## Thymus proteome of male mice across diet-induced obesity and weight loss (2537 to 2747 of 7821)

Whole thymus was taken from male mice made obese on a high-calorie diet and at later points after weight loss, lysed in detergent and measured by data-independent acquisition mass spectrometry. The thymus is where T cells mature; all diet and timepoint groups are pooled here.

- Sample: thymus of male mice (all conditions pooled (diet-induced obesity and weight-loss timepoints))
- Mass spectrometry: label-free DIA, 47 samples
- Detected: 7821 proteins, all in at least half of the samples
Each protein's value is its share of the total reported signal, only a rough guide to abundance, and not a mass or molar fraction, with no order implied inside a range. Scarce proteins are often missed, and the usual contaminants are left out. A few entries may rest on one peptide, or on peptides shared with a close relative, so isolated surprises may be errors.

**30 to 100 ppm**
- Aamdc
- Abcb7
- Abcd1
- Acp5
- Adipoq
- Adprs
- Ahctf1
- Aldh16a1
- Alg10b
- Ankrd44
- Ap1s1
- Apoh
- Appl1
- Arhgap17
- Asph
- Atg7
- Bles03
- Brat1
- Brix1
- Ca5b
- Casp8ap2
- Ccdc12
- Ccdc22
- Cdh1
- Cdk6
- Cenpv
- Ces2c
- Cfdp1
- Cgnl1
- Chaf1b
- Champ1
- Chil4
- Chordc1
- Clasp2
- Clk3
- Clu
- Clybl
- Cmtm6
- Coq8a
- Csnk2a2
- Csrp3
- Ctcf
- Ctdp1
- Ctdspl2
- Cybb
- Dcun1d5
- Ddx18
- Dera
- Desi1
- Dock10
- Dpp9
- Dtd2
- Dusp28
- Ehhadh
- Emc6
- Entpd2
- Epb41l3
- Erg28
- Ermp1
- Ero1a
- Evl
- Exosc3
- Fah
- Fam114a2
- Fermt1
- Fkbp15
- Fto
- Gatd1
- Ghitm
- Gon4l
- Gorasp2
- Gsk3a
- Gss
- Gstt3
- Gtf3c4
- H2-DMb1
- Helb
- Htra2
- Ifit1
- Ints4
- Itih4
- Jade3
- Kat7
- Kcnab2
- Kdm3b
- Kif11
- Kras
- Lgmn
- Lin7c
- M6pr
- Map1lc3b
- Mapk10
- Mcur1
- Med14
- Mesd
- Mettl26
- Mia3
- Mre11
- Mrps22
- Mrps23
- Mtx2
- Mycbp
- Myl11
- Napb
- Nat10
- Ncln
- Ndufa3
- Nek7
- Nelfa
- Nelfb
- Nipbl
- Nipsnap3b
- Nit1
- Nosip
- Nr3c1
- Nrbp1
- Nudcd1
- Nup37
- Nup85
- Oacyl
- Ociad2
- Osbpl11
- Osbpl9
- Ostc
- P01796 – Ig heavy chain V-III region A4
- P03987 – Ig gamma-3 chain C region
- Pacs1
- Pag1
- Pakap
- Pbk
- Pcmtd1
- Pde12
- Pes1
- Phf14
- Picalm
- Pigk
- Pigs
- Pigt
- Pisd
- Pkn1
- Pld4
- Pltp
- Pola2
- Pold3
- Ppil1
- Ppm1a
- Ppp1cb
- Ppp2r1b
- Ppp4c
- Prcp
- Prdx4
- Prkag2
- Prrc1
- Prrc2a
- Psmg2
- Pstpip1
- Pum2
- Rad50
- Rbm7
- Ripk3
- Rnf40
- Rngtt
- Rpap3
- Rtf1
- Scrib
- Selenof
- Serf2
- Serpina3g
- Sh3glb2
- Sit1
- Slc25a42
- Smarcd3
- Snx27
- Srbd1
- Srek1
- Ssu72
- Stub1
- Sypl1
- Tamm41
- Taok3
- Tbcel
- Tes
- Tfrc
- Thap11
- Thoc2
- Timm10
- Timm17b
- Timm23
- Tktl2
- Tmem258
- Tmem65
- Tmx2
- Tppp3
- Trrap
- Tsfm
- Txndc9
- Uba6
- Ubl4a
- Ubqln4
- Ubr4
- Uck2
- Usp3
- Usp4
- Vcpip1
- Vma21
- Vps36
- Vrk3
- Xrn1
- Yme1l1
- Zc3h4
- Znf512